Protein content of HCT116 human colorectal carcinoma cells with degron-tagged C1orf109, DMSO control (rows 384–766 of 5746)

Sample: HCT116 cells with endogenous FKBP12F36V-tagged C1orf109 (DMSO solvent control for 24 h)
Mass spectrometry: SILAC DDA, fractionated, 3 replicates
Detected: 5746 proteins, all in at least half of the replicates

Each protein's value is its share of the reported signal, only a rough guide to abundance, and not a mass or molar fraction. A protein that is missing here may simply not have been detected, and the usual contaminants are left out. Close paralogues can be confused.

Symbol	Protein	Abundance (%)	Seen in
NQO1	NAD(P)H dehydrogenase [quinone] 1	0.044	3/3
MAGEB2	Melanoma-associated antigen B2	0.044	3/3
CAPZA1	F-actin-capping protein subunit alpha-1	0.044	3/3
WDR1	WD repeat-containing protein 1	0.043	3/3
PSMC4	26S proteasome regulatory subunit 6B	0.043	3/3
TAF15	TATA-binding protein-associated factor 2N	0.043	3/3
HSPH1	Heat shock protein 105 kDa	0.043	3/3
PYGL	Glycogen phosphorylase, liver form	0.043	3/3
ADIRF	Adipogenesis regulatory factor	0.043	3/3
GCN1	Stalled ribosome sensor GCN1	0.043	3/3
CBX3	Chromobox protein homolog 3	0.043	3/3
EIF4H	Eukaryotic translation initiation factor 4H	0.043	3/3
PSMA7	Proteasome subunit alpha type-7	0.042	3/3
SFXN1	Sideroflexin-1	0.042	3/3
SRP14	Signal recognition particle 14 kDa protein	0.042	3/3
RPL10	Ribosomal protein L10	0.042	3/3
HNRNPF	Heterogeneous nuclear ribonucleoprotein F	0.042	3/3
PSMB1	Proteasome subunit beta type-1	0.042	3/3
RPS21	Small ribosomal subunit protein eS21	0.042	3/3
TIMM44	Mitochondrial import inner membrane translocase subunit TIM44	0.042	3/3
RPL14	Large ribosomal subunit protein eL14	0.041	3/3
DSG2	Desmoglein-2	0.041	3/3
TOMM70	Mitochondrial import receptor subunit TOM70	0.041	3/3
PPL	Periplakin	0.041	3/3
GLG1	Golgi apparatus protein 1	0.041	3/3
RBBP4	Histone-binding protein RBBP4	0.041	3/3
PDCD11	Protein RRP5 homolog	0.04	3/3
GSTO1	Glutathione S-transferase omega-1	0.04	3/3
SSB	Lupus La protein	0.04	3/3
AK2	Adenylate kinase 2, mitochondrial	0.04	3/3
SRSF7	Serine/arginine-rich splicing factor 7	0.04	3/3
FH	Fumarate hydratase, mitochondrial	0.04	3/3
SAFB	Scaffold attachment factor B1	0.04	3/3
HMGN3	High mobility group nucleosome-binding domain-containing protein 3	0.04	3/3
ATP2A2	Sarcoplasmic/endoplasmic reticulum calcium ATPase 2	0.04	3/3
HDLBP	Vigilin	0.04	3/3
RPS16	Small ribosomal subunit protein uS9	0.04	3/3
CALU	Calumenin	0.04	3/3
ATP1B3	Sodium/potassium-transporting ATPase subunit beta-3	0.039	3/3
PGD	6-phosphogluconate dehydrogenase, decarboxylating	0.039	3/3
PEBP1	Phosphatidylethanolamine-binding protein 1	0.039	3/3
GRPEL1	GrpE protein homolog 1, mitochondrial	0.039	3/3
GNB1	Guanine nucleotide-binding protein G(I)/G(S)/G(T) subunit beta-1	0.039	3/3
RPL19	Large ribosomal subunit protein eL19	0.039	3/3
HSD17B10	3-hydroxyacyl-CoA dehydrogenase type-2	0.039	3/3
NOP58	Nucleolar protein 58	0.039	3/3
SNRNP70	U1 small nuclear ribonucleoprotein 70 kDa	0.039	3/3
COX4I1	Cytochrome c oxidase subunit 4 isoform 1, mitochondrial	0.039	3/3
SERPINB5	Serpin B5	0.038	3/3
COPB1	Coatomer subunit beta	0.038	3/3
EIF3C/EIF3CL	Eukaryotic translation initiation factor 3 subunit C	0.038	3/3
NPLOC4	Nuclear protein localization protein 4 homolog	0.038	3/3
GDF15	Growth/differentiation factor 15	0.038	3/3
SRRT	Serrate RNA effector molecule homolog	0.038	3/3
SSRP1	FACT complex subunit SSRP1	0.038	3/3
SET/SETSIP	Protein SET	0.037	3/3
USO1	General vesicular transport factor p115	0.037	3/3
IARS1	Isoleucine--tRNA ligase, cytoplasmic	0.037	3/3
KTN1	Kinectin	0.037	3/3
KHDRBS1	KH domain-containing, RNA-binding, signal transduction-associated protein 1	0.037	3/3
GTPBP4	GTP-binding protein 4	0.037	3/3
EFTUD2	116 kDa U5 small nuclear ribonucleoprotein component	0.037	3/3
RPL29	Large ribosomal subunit protein eL29	0.037	3/3
EIF5B	Eukaryotic translation initiation factor 5B	0.036	3/3
NDUFS1	NADH-ubiquinone oxidoreductase 75 kDa subunit, mitochondrial	0.036	3/3
GART	Trifunctional purine biosynthetic protein adenosine-3	0.036	3/3
PUF60	Poly(U)-binding-splicing factor PUF60	0.036	3/3
IGF2BP2	Insulin-like growth factor 2 mRNA-binding protein 2	0.036	3/3
MACROH2A1	Core histone macro-H2A.1	0.036	3/3
NASP	Nuclear autoantigenic sperm protein	0.036	3/3
AFG3L2	Mitochondrial inner membrane m-AAA protease component AFG3L2	0.036	3/3
FTSJ3	pre-rRNA 2'-O-ribose RNA methyltransferase FTSJ3	0.036	3/3
SND1	Staphylococcal nuclease domain-containing protein 1	0.036	3/3
ARHGDIA	Rho GDP-dissociation inhibitor 1	0.036	3/3
USP5	Ubiquitin carboxyl-terminal hydrolase 5	0.036	3/3
RBM14	RNA-binding protein 14	0.036	3/3
UBE2N/UBE2NL	Ubiquitin-conjugating enzyme E2 N	0.036	3/3
TCOF1	Treacle protein	0.036	3/3
TMPO	Lamina-associated polypeptide 2, isoform alpha	0.036	3/3
TUBB3	Tubulin beta-3 chain	0.036	3/3
LETM1	Mitochondrial proton/calcium exchanger protein	0.035	3/3
EIF6	Eukaryotic translation initiation factor 6	0.035	3/3
PLS3	Plastin-3	0.035	3/3
RPL18A	Large ribosomal subunit protein eL20	0.035	3/3
S100A16	Protein S100-A16	0.035	3/3
PSME1	Proteasome activator complex subunit 1	0.035	3/3
APRT	Adenine phosphoribosyltransferase	0.035	3/3
SSBP1	Single-stranded DNA-binding protein, mitochondrial	0.035	3/3
SKP1	S-phase kinase-associated protein 1	0.035	3/3
CHORDC1	Cysteine and histidine-rich domain-containing protein 1	0.035	3/3
IPO5	Importin-5	0.035	3/3
OAT	Ornithine aminotransferase, mitochondrial	0.035	3/3
CDC37	Hsp90 co-chaperone Cdc37	0.035	3/3
LAP3	Cytosol aminopeptidase	0.034	3/3
EIF4B	Eukaryotic translation initiation factor 4B	0.034	3/3
DDX1	ATP-dependent RNA helicase DDX1	0.034	3/3
OLA1	Obg-like ATPase 1	0.034	3/3
PSMC5	26S proteasome regulatory subunit 8	0.034	3/3
TARS1	Threonine--tRNA ligase 1, cytoplasmic	0.034	3/3
S100A11	Protein S100-A11	0.034	3/3
HP1BP3	Heterochromatin protein 1-binding protein 3	0.034	3/3
STMN1	Stathmin	0.034	3/3
EIF4A3	Eukaryotic initiation factor 4A-III	0.034	3/3
ALDH1B1	Aldehyde dehydrogenase X, mitochondrial	0.034	3/3
ATP5IF1	ATPase inhibitor, mitochondrial	0.033	3/3
ATP5PD	ATP synthase peripheral stalk subunit d, mitochondrial	0.033	2/3
RBP1	Retinol-binding protein 1	0.033	3/3
SNRPA	U1 small nuclear ribonucleoprotein A	0.033	3/3
CTNND1	Catenin delta-1	0.033	3/3
NARS1	Asparagine--tRNA ligase, cytoplasmic	0.033	3/3
HNRNPAB	Heterogeneous nuclear ribonucleoprotein A/B	0.033	3/3
SORD	Sorbitol dehydrogenase	0.033	3/3
RTCB	RNA-splicing ligase RtcB homolog	0.033	3/3
EIF2S2	Eukaryotic translation initiation factor 2 subunit 2	0.033	3/3
EIF3B	Eukaryotic translation initiation factor 3 subunit B	0.032	3/3
CYCS	Cytochrome c	0.032	3/3
CSNK2A1/CSNK2A3	Casein kinase II subunit alpha	0.032	3/3
PSMD1	26S proteasome non-ATPase regulatory subunit 1	0.032	3/3
S100A10	Protein S100-A10	0.032	3/3
CAD	Multifunctional protein CAD	0.032	3/3
PSMA3	Proteasome subunit alpha type-3	0.032	3/3
MT-CO2	Cytochrome c oxidase subunit 2	0.032	3/3
MVP	Major vault protein	0.032	3/3
IDH3A	Isocitrate dehydrogenase [NAD] subunit alpha, mitochondrial	0.032	3/3
BLVRB	Flavin reductase (NADPH)	0.032	3/3
KARS1	Lysine--tRNA ligase	0.032	3/3
SOD2	Superoxide dismutase [Mn], mitochondrial	0.032	3/3
POR	NADPH--cytochrome P450 reductase	0.032	3/3
EIF2S1	Eukaryotic translation initiation factor 2 subunit 1	0.032	3/3
ITPR3	Inositol 1,4,5-trisphosphate-gated calcium channel ITPR3	0.032	3/3
CSTB	Cystatin-B	0.031	3/3
ASNS	Asparagine synthetase [glutamine-hydrolyzing]	0.031	3/3
EPPK1	Epiplakin	0.031	3/3
PSMD13	26S proteasome non-ATPase regulatory subunit 13	0.031	3/3
SRSF3	Serine/arginine-rich splicing factor 3	0.031	3/3
LARS1	Leucine--tRNA ligase, cytoplasmic	0.031	3/3
CHD4	Chromodomain-helicase-DNA-binding protein 4	0.031	3/3
MCM2	DNA replication licensing factor MCM2	0.031	3/3
EIF2S3/EIF2S3B	Eukaryotic translation initiation factor 2 subunit 3	0.031	3/3
PSMC3	26S proteasome regulatory subunit 6A	0.031	3/3
RPL28	Large ribosomal subunit protein eL28	0.031	3/3
BCLAF1	Bcl-2-associated transcription factor 1	0.031	3/3
SF3B3	Splicing factor 3B subunit 3	0.031	3/3
DNAJB1	DnaJ homolog subfamily B member 1	0.031	3/3
DDB1	DNA damage-binding protein 1	0.031	3/3
MACF1	Microtubule actin crosslinking factor 1	0.031	3/3
U2AF2	Splicing factor U2AF 65 kDa subunit	0.031	3/3
ASS1	Argininosuccinate synthase	0.031	3/3
HNRNPH3	Heterogeneous nuclear ribonucleoprotein H3	0.031	3/3
SLIRP	SRA stem-loop-interacting RNA-binding protein, mitochondrial	0.031	3/3
SHTN1	Shootin-1	0.03	3/3
COPA	Coatomer subunit alpha	0.03	3/3
NSUN2	RNA cytosine C(5)-methyltransferase NSUN2	0.03	3/3
ARCN1	Coatomer subunit delta	0.03	3/3
ITGA3	Integrin alpha-3	0.03	3/3
ALYREF	THO complex subunit 4	0.03	3/3
CTNNB1	Catenin beta-1	0.03	3/3
MCM3	DNA replication licensing factor MCM3	0.03	3/3
FAT1	Protocadherin Fat 1	0.03	3/3
ABCE1	ATP-binding cassette sub-family E member 1	0.03	3/3
MYO1C	Unconventional myosin-Ic	0.03	3/3
EIF3F	Eukaryotic translation initiation factor 3 subunit F	0.03	3/3
COPG1	Coatomer subunit gamma-1	0.03	3/3
FUS	RNA-binding protein FUS	0.03	3/3
VASP	Vasodilator-stimulated phosphoprotein	0.03	3/3
BANF1	Barrier-to-autointegration factor	0.03	3/3
SLC1A5	Neutral amino acid transporter B(0)	0.03	3/3
PDP1	[Pyruvate dehydrogenase [acetyl-transferring]]-phosphatase 1, mitochondrial	0.029	3/3
RANBP1	Ran-specific GTPase-activating protein	0.029	3/3
PABPC4	Polyadenylate-binding protein 4	0.029	3/3
VAT1	Synaptic vesicle membrane protein VAT-1 homolog	0.029	3/3
ADAR	Double-stranded RNA-specific adenosine deaminase	0.029	3/3
CAPZB	F-actin-capping protein subunit beta	0.029	3/3
AP2B1	AP-2 complex subunit beta	0.029	3/3
FARSB	Phenylalanine--tRNA ligase beta subunit	0.029	3/3
COX6C	Cytochrome c oxidase subunit 6C	0.029	3/3
COX5A	Cytochrome c oxidase subunit 5A, mitochondrial	0.029	3/3
CACYBP	Calcyclin-binding protein	0.029	3/3
SLC16A3	Monocarboxylate transporter 4	0.029	3/3
PSMA6	Proteasome subunit alpha type-6	0.029	3/3
CCAR2	Cell cycle and apoptosis regulator protein 2	0.029	3/3
MYO6	Unconventional myosin-VI	0.029	3/3
DLST	Dihydrolipoyllysine-residue succinyltransferase component of 2-oxoglutarate dehydrogenase complex, mitochondrial	0.029	3/3
EPHA2	Ephrin type-A receptor 2	0.029	3/3
ANXA11	Annexin A11	0.029	3/3
NOLC1	Nucleolar and coiled-body phosphoprotein 1	0.029	3/3
HMGB2	High mobility group protein B2	0.029	3/3
ECI1	Enoyl-CoA delta isomerase 1, mitochondrial	0.028	3/3
ALDH2	Aldehyde dehydrogenase, mitochondrial	0.028	3/3
TRIM25	E3 ubiquitin/ISG15 ligase TRIM25	0.028	3/3
RANGAP1	Ran GTPase-activating protein 1	0.028	3/3
BZW1	eIF5-mimic protein 2	0.028	3/3
RPS23	Small ribosomal subunit protein uS12	0.028	3/3
CYB5B	Cytochrome b5 type B	0.028	3/3
ISYNA1	Inositol-3-phosphate synthase 1	0.028	3/3
EPCAM	Epithelial cell adhesion molecule	0.028	3/3
EMD	Emerin	0.028	3/3
ERH	Enhancer of rudimentary homolog	0.028	3/3
UQCRFS1/UQCRFS1P1	Cytochrome b-c1 complex subunit Rieske, mitochondrial	0.028	3/3
SDHA	Succinate dehydrogenase [ubiquinone] flavoprotein subunit, mitochondrial	0.028	3/3
CAPG	Macrophage-capping protein	0.028	3/3
NACA	Nascent polypeptide-associated complex subunit alpha	0.027	3/3
RPL27A	Large ribosomal subunit protein uL15	0.027	3/3
CARS1	Cysteine--tRNA ligase, cytoplasmic	0.027	3/3
GNL2	Nucleolar GTP-binding protein 2	0.027	3/3
TUBB6	Tubulin beta-6 chain	0.027	3/3
TOMM22	Mitochondrial import receptor subunit TOM22 homolog	0.027	2/3
CPNE3	Copine-3	0.027	3/3
AP2A1	AP-2 complex subunit alpha-1	0.027	3/3
MTHFD2	Bifunctional methylenetetrahydrofolate dehydrogenase/cyclohydrolase, mitochondrial	0.027	3/3
SF3A3	Splicing factor 3A subunit 3	0.027	3/3
LRBA	Lipopolysaccharide-responsive and beige-like anchor protein	0.027	3/3
NSFL1C	NSFL1 cofactor p47	0.027	3/3
SUGT1	Protein SGT1 homolog	0.027	3/3
DPYSL2	Dihydropyrimidinase-related protein 2	0.027	3/3
PSMD4	26S proteasome non-ATPase regulatory subunit 4	0.027	3/3
HDGF	Hepatoma-derived growth factor	0.026	3/3
GOLGB1	Golgin subfamily B member 1	0.026	3/3
TPD52L2	Tumor protein D54	0.026	3/3
FUBP3	Far upstream element-binding protein 3	0.026	3/3
TBCA	Tubulin-specific chaperone A	0.026	3/3
CLTA	Clathrin light chain A	0.026	3/3
XPO1	Exportin-1	0.026	3/3
SARNP	SAP domain-containing ribonucleoprotein	0.026	3/3
PPP1CA	Serine/threonine-protein phosphatase PP1-alpha catalytic subunit	0.026	3/3
ERP29	Endoplasmic reticulum resident protein 29	0.026	3/3
TJP1	Tight junction protein 1	0.026	3/3
ACOT7	Cytosolic acyl coenzyme A thioester hydrolase	0.026	3/3
IARS2	Isoleucine--tRNA ligase, mitochondrial	0.026	3/3
SMC1A	Structural maintenance of chromosomes protein 1A	0.026	3/3
SRSF6	Serine/arginine-rich splicing factor 6	0.026	3/3
LUC7L2	Luc7-like protein	0.026	3/3
PPM1G	Protein phosphatase 1G	0.026	3/3
DLAT	Dihydrolipoyllysine-residue acetyltransferase component of pyruvate dehydrogenase complex, mitochondrial	0.026	3/3
AIFM1	Apoptosis-inducing factor 1, mitochondrial	0.026	3/3
TFG	Protein TFG	0.026	3/3
U2SURP	U2 snRNP-associated SURP motif-containing protein	0.026	3/3
ATP6V1A	V-type proton ATPase catalytic subunit A	0.026	3/3
ARF1/ARF3	ADP-ribosylation factor 1	0.025	3/3
FDXR	NADPH:adrenodoxin oxidoreductase, mitochondrial	0.025	3/3
OCIAD1	OCIA domain-containing protein 1	0.025	3/3
PNN	Pinin	0.025	3/3
PCK2	Phosphoenolpyruvate carboxykinase [GTP], mitochondrial	0.025	3/3
MAT2A	S-adenosylmethionine synthase isoform type-2	0.025	3/3
RPL24	Large ribosomal subunit protein eL24	0.025	3/3
RPS15A	40S ribosomal protein S15a	0.025	3/3
PSMD6	26S proteasome non-ATPase regulatory subunit 6	0.025	3/3
RDX	Radixin	0.025	3/3
ENO2	Gamma-enolase	0.025	3/3
CDC42	Cell division control protein 42 homolog	0.025	3/3
MTHFD1L	Monofunctional C1-tetrahydrofolate synthase, mitochondrial	0.025	3/3
PYGB	Glycogen phosphorylase, brain form	0.025	3/3
SEPTIN2	Septin-2	0.025	3/3
CAPRIN1	Caprin-1	0.025	3/3
OGDH	2-oxoglutarate dehydrogenase complex component E1	0.025	3/3
QARS1	Glutamine--tRNA ligase	0.025	3/3
PRPF40A	Pre-mRNA-processing factor 40 homolog A	0.025	3/3
RPL22L1	Ribosomal protein eL22-like	0.024	3/3
PDHA1	Pyruvate dehydrogenase E1 component subunit alpha, somatic form, mitochondrial	0.024	3/3
DNAJA2	DnaJ homolog subfamily A member 2	0.024	3/3
PGM1	Phosphoglucomutase-1	0.024	3/3
DNAJA1	DnaJ homolog subfamily A member 1	0.024	3/3
HSD17B4	Peroxisomal multifunctional enzyme type 2	0.024	3/3
RAB10	Ras-related protein Rab-10	0.024	3/3
PDHB	Pyruvate dehydrogenase E1 component subunit beta, mitochondrial	0.024	3/3
HINT1	Adenosine 5'-monophosphoramidase HINT1	0.024	3/3
SEPTIN7	Septin-7	0.024	3/3
NANS	N-acetylneuraminate-9-phosphate synthase	0.024	3/3
MARS1	Methionine--tRNA ligase, cytoplasmic	0.024	3/3
NSF	Vesicle-fusing ATPase	0.024	3/3
PES1	Pescadillo homolog	0.024	3/3
RRP12	RRP12-like protein	0.024	3/3
RPL9	Large ribosomal subunit protein uL6	0.024	3/3
TXNDC5	Thioredoxin domain-containing protein 5	0.024	3/3
PAFAH1B2	Platelet-activating factor acetylhydrolase IB subunit alpha2	0.024	3/3
NUDT21	Cleavage and polyadenylation specificity factor subunit 5	0.024	3/3
YWHAH	14-3-3 protein eta	0.023	3/3
SNRPD3	Small nuclear ribonucleoprotein Sm D3	0.023	3/3
DIABLO	Diablo IAP-binding mitochondrial protein	0.023	3/3
DDT/DDTL	D-dopachrome decarboxylase	0.023	3/3
APEH	Acylamino-acid-releasing enzyme	0.023	3/3
UGDH	UDP-glucose 6-dehydrogenase	0.023	3/3
SMC3	Structural maintenance of chromosomes protein 3	0.023	3/3
PSMC6	26S proteasome regulatory subunit 10B	0.023	3/3
CTSB	Cathepsin B	0.023	3/3
DHX30	ATP-dependent RNA helicase DHX30	0.023	3/3
DDX27	Probable ATP-dependent RNA helicase DDX27	0.023	3/3
RHOA	Transforming protein RhoA	0.023	3/3
PTK7	Inactive tyrosine-protein kinase 7	0.023	3/3
NDRG1	Protein NDRG1	0.023	3/3
CYB5R3	NADH-cytochrome b5 reductase 3	0.023	3/3
LRRC47	Leucine-rich repeat-containing protein 47	0.023	3/3
IGF2BP3	Insulin-like growth factor 2 mRNA-binding protein 3	0.023	3/3
FARSA	Phenylalanine--tRNA ligase alpha subunit	0.023	3/3
VPS35	Vacuolar protein sorting-associated protein 35	0.023	3/3
MYL12A/MYL12B	Myosin regulatory light chain 12A	0.023	3/3
NAMPT	Nicotinamide phosphoribosyltransferase	0.023	3/3
SNRPG/SNRPGP15	Small nuclear ribonucleoprotein G	0.022	3/3
ACIN1	Apoptotic chromatin condensation inducer 1	0.022	3/3
PSMD3	26S proteasome non-ATPase regulatory subunit 3	0.022	3/3
PGAM5	Serine/threonine-protein phosphatase PGAM5, mitochondrial	0.022	3/3
HEATR1	HEAT repeat-containing protein 1	0.022	3/3
TES	Testin	0.022	3/3
KPNA2	Importin subunit alpha-1	0.022	3/3
ECHS1	Enoyl-CoA hydratase, mitochondrial	0.022	3/3
ALDH7A1	Alpha-aminoadipic semialdehyde dehydrogenase	0.022	3/3
PCMT1	Protein-L-isoaspartate(D-aspartate) O-methyltransferase	0.022	3/3
GPD2	Glycerol-3-phosphate dehydrogenase, mitochondrial	0.022	3/3
MYH14	Myosin-14	0.022	3/3
CORO1C	Coronin-1C	0.022	3/3
SUB1	Activated RNA polymerase II transcriptional coactivator p15	0.022	3/3
CCDC47	PAT complex subunit CCDC47	0.022	3/3
SNU13	NHP2-like protein 1	0.022	3/3
RBM25	RNA-binding protein 25	0.022	3/3
EIF4G2	Eukaryotic translation initiation factor 4 gamma 2	0.022	3/3
IDH3B	Isocitrate dehydrogenase [NAD] subunit beta, mitochondrial	0.022	3/3
GMPS	GMP synthase [glutamine-hydrolyzing]	0.022	3/3
EBNA1BP2	Probable rRNA-processing protein EBP2	0.022	3/3
CAST	Calpastatin	0.022	3/3
NDUFS3	NADH dehydrogenase [ubiquinone] iron-sulfur protein 3, mitochondrial	0.022	3/3
NAA15	N-alpha-acetyltransferase 15, NatA auxiliary subunit	0.022	3/3
NOMO3/NOMO2	BOS complex subunit NOMO3	0.022	3/3
TMED10	Transmembrane emp24 domain-containing protein 10	0.022	3/3
LYAR	Cell growth-regulating nucleolar protein	0.022	3/3
ROCK2	Rho-associated protein kinase 2	0.022	3/3
ACO2	Aconitate hydratase, mitochondrial	0.021	3/3
TXNRD1	Thioredoxin reductase 1, cytoplasmic	0.021	3/3
S100A14	Protein S100-A14	0.021	3/3
BAG2	BAG family molecular chaperone regulator 2	0.021	3/3
WARS1	Tryptophan--tRNA ligase, cytoplasmic	0.021	3/3
HARS1	Histidine--tRNA ligase, cytoplasmic	0.021	3/3
SLTM	SAFB-like transcription modulator	0.021	3/3
NPM3	Nucleoplasmin-3	0.021	3/3
MDN1	Midasin	0.021	3/3
DBI	Acyl-CoA-binding protein	0.021	3/3
ANXA7	Annexin A7	0.021	3/3
TPD52	Tumor protein D52	0.021	3/3
FTH1	Ferritin heavy chain	0.021	3/3
HEXB	Beta-hexosaminidase subunit beta	0.021	3/3
GTF2I	General transcription factor II-I	0.021	3/3
CD109	CD109 antigen	0.021	3/3
DDX18	ATP-dependent RNA helicase DDX18	0.021	3/3
RCN1	Reticulocalbin-1	0.021	3/3
SNRPA1	U2 small nuclear ribonucleoprotein A'	0.021	3/3
HK1	Hexokinase-1	0.021	3/3
PSMA4	Proteasome subunit alpha type-4	0.021	3/3
EIF3L	Eukaryotic translation initiation factor 3 subunit L	0.021	3/3
TNPO1	Transportin-1	0.021	3/3
MYH10	Myosin-10	0.021	3/3
APEX1	DNA repair nuclease/redox regulator APEX1	0.021	3/3
SON	Protein SON	0.021	3/3
UGGT1	UDP-glucose:glycoprotein glucosyltransferase 1	0.02	3/3
ELOC	Elongin-C	0.02	3/3
NUP93	Nuclear pore complex protein Nup93	0.02	3/3
SMARCA5	SWI/SNF-related matrix-associated actin-dependent regulator of chromatin subfamily A member 5	0.02	3/3
CHCHD3	MICOS complex subunit MIC19	0.02	3/3
ESD	S-formylglutathione hydrolase	0.02	3/3
GRHPR	Glyoxylate reductase/hydroxypyruvate reductase	0.02	3/3
BTF3	Transcription factor BTF3	0.02	3/3
NUDT4B	Diphosphoinositol polyphosphate phosphohydrolase NUDT4B	0.02	3/3
RAB11FIP1	Rab11 family-interacting protein 1	0.02	3/3
NUDT5	ADP-sugar pyrophosphatase	0.02	3/3
PRRC2C	Protein PRRC2C	0.02	3/3
EIF3E	Eukaryotic translation initiation factor 3 subunit E	0.02	3/3
MAVS	Mitochondrial antiviral-signaling protein	0.02	3/3
TXNL1	Thioredoxin-like protein 1	0.02	3/3
SEPTIN11	Septin-11	0.02	3/3
MAPRE1	Microtubule-associated protein RP/EB family member 1	0.02	3/3
MTDH	Protein LYRIC	0.02	3/3
CDH3	Cadherin-3	0.02	3/3
RPL22	Large ribosomal subunit protein eL22	0.02	2/3
ACTA1/ACTC1/ACTG2/…	Actin, alpha skeletal muscle	0.02	2/3
ANP32B	Acidic leucine-rich nuclear phosphoprotein 32 family member B	0.02	3/3
PEDS1-UBE2V1	HCG2044781	0.02	3/3
CAVIN1	Caveolae-associated protein 1	0.02	3/3
APMAP	Adipocyte plasma membrane-associated protein	0.02	3/3
RTRAF	RNA transcription, translation and transport factor protein	0.02	3/3
ATXN2L	Ataxin-2-like protein	0.02	3/3
UPF1	Regulator of nonsense transcripts 1	0.02	3/3
RALY	RNA-binding protein Raly	0.02	3/3
RPL36	Large ribosomal subunit protein eL36	0.02	3/3
SCP2	Sterol carrier protein 2	0.02	3/3
PSMD7	26S proteasome non-ATPase regulatory subunit 7	0.02	3/3